## Acetylcholinesterase (Ace), Drosophila melanogaster

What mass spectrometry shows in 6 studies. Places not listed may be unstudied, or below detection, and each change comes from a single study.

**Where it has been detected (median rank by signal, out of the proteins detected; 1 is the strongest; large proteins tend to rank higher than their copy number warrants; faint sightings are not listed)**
• head [rank 350 of 4600 (4 studies, 300 to 400)]
• prepupa [rank 4100 of 6900 (1 study)]

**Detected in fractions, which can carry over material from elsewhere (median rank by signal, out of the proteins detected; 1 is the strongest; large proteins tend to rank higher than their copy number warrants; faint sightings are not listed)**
• brain, mitochondria [rank 160 of 2000 (1 study)]